## PE 16:1_22:6

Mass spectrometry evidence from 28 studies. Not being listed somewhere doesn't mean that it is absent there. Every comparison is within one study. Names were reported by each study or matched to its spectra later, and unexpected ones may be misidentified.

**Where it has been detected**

- liver (Mus musculus) | 5 studies
- heart (Mus musculus) | 3 studies
- Hep3B cells (Homo sapiens) | 2 studies
- basal ganglia (Mus musculus) | 2 studies
- cerebellum (Mus musculus) | 2 studies
- cerebral cortex (Mus musculus) | 2 studies
- hippocampus (Mus musculus) | 2 studies
- hypothalamus (Mus musculus) | 2 studies
- medulla (Mus musculus) | 2 studies
- midbrain (Mus musculus) | 2 studies
- olfactory bulb (Mus musculus) | 2 studies
- pons (Mus musculus) | 2 studies
- thalamus (Mus musculus) | 2 studies
- Abram cells (Canis lupus familiaris) | 1 study
- Bliley cells (Canis lupus familiaris) | 1 study
- CML6M cells (Canis lupus familiaris) | 1 study
- CMT12 cells (Canis lupus familiaris) | 1 study
- CMT27 cells (Canis lupus familiaris) | 1 study
- CTAC cells (Canis lupus familiaris) | 1 study
- Cindy-HSA cells (Canis lupus familiaris) | 1 study
- D17 cells (Canis lupus familiaris) | 1 study
- DH82 cells (Canis lupus familiaris) | 1 study
- Den-HSA cells (Canis lupus familiaris) | 1 study
- HMPOS cells (Canis lupus familiaris) | 1 study
- Kinsey cells (Canis lupus familiaris) | 1 study
- Moresco cells (Canis lupus familiaris) | 1 study
- Nike cells (Canis lupus familiaris) | 1 study
- OS24 cells (Canis lupus familiaris) | 1 study
- OSA8 cells (Canis lupus familiaris) | 1 study
- PARKS cells (Canis lupus familiaris) | 1 study
- SB cells (Canis lupus familiaris) | 1 study
- STSA-1 cells (Canis lupus familiaris) | 1 study
- Tyler1 cells (Canis lupus familiaris) | 1 study
- Tyler2 cells (Canis lupus familiaris) | 1 study
- Yamane cells (Canis lupus familiaris) | 1 study
- skeletal muscle (Danio rerio) | 1 study
- MIA PaCa-2 cells (Homo sapiens) | 1 study
- PANC-1 cells (Homo sapiens) | 1 study
- RCC4 cells (Homo sapiens) | 1 study
- dorsolateral prefrontal cortex (Homo sapiens) | 1 study
- glioblastoma stem cells (Homo sapiens) | 1 study
- adrenal gland (Mus musculus) | 1 study
- brain (Mus musculus) | 1 study
- brown adipose tissue (Mus musculus) | 1 study
- ear skin (Mus musculus) | 1 study
- eye (Mus musculus) | 1 study
- kidney (Mus musculus) | 1 study
- skeletal muscle (Mus musculus) | 1 study
- white adipose tissue (Mus musculus) | 1 study
- retina (Mus musculus) | 1 study
- embryonic fibroblasts (Mus musculus) | 1 study
- adipose tissue (Mus musculus) | 1 study
- liver tumor (Mus musculus) | 1 study
- spinal cord (Mus musculus) | 1 study
- bone marrow-derived macrophages (Mus musculus) | 1 study
- CD8+ T cells (Mus musculus) | 1 study
- liver (Rattus norvegicus) | 1 study
- brown adipose tissue (Rattus norvegicus) | 1 study
- optic chiasm (Xenopus laevis) | 1 study
- optic tectum (Xenopus laevis) | 1 study

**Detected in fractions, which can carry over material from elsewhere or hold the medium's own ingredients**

- heart, mitochondria (Mus musculus) | 1 study
- skeletal muscle, mitochondria (Mus musculus) | 1 study

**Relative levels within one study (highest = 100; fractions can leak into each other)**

- Mus musculus: olfactory bulb 100, cerebral cortex 74, basal ganglia 53, hippocampus 53, down to medulla 36

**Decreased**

- G6pd knockout vs G6pd control — activated splenic naive CD8+ T cells from male C57BL/6J mice, cultured with anti-CD3, anti-CD28 and IL-2 for 24 h — 3.2-fold (n=3)
- CMPD1 (25 µM, 14 days) persister cells vs untreated parent cells — human RKI1 patient-derived glioblastoma stem cells — 14-fold (n=3)
- oleic acid (24 h) vs basal medium, in wild-type PNPLA3 cells — human Hep3B cells expressing wild-type PNPLA3 — 1.6-fold (n=12)

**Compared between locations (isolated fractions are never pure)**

- cerebellum vs cerebral cortex — brain regions of 92-week-old wild-type C57BL/6N mice — 1.8-fold lower (n=16)